sufB Iron-sulfur cluster assembly protein SufB, Bacillus subtilis

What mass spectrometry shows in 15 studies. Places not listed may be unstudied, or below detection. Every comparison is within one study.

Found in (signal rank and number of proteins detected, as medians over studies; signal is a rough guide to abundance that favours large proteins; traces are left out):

• pellicle biofilm: #100 of 2500 (1 study)
• cultured cells: #91 of 1600 (9 studies, middle half 71 to 120)
• spores: #140 of 1500 (2 studies, 87 to 190)
• spores and germinating cells: #240 of 1500 (1 study)

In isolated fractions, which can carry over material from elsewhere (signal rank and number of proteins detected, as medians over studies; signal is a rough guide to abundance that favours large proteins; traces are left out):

• cultured cells, soluble fraction: #110 of 1700 (1 study)
• cultured cells, cytosol: #120 of 930 (2 studies, 41 to 200)

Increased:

• 3% ethanol (60 min) vs untreated [Bacillus subtilis PY79 wild-type cells]: 1.9x (n=3)
• 3% ethanol (60 min) vs untreated, in stressosome deletion strain [Bacillus subtilis PY79 cells with clean deletion of rsbRA-rsbS and all other stressosome components]: 1.8x (n=3)
• 3% ethanol (60 min) vs untreated, in rsbRA/rsbS stop-codon strain [Bacillus subtilis PY79 cells with stop codons in rsbRA and rsbS and deletion of other stressosome components]: 1.8x (n=3)
• 20 h vs 8 h of biofilm growth [pellicle biofilm of Bacillus subtilis NCIB 3610]: 1.7x (n=3)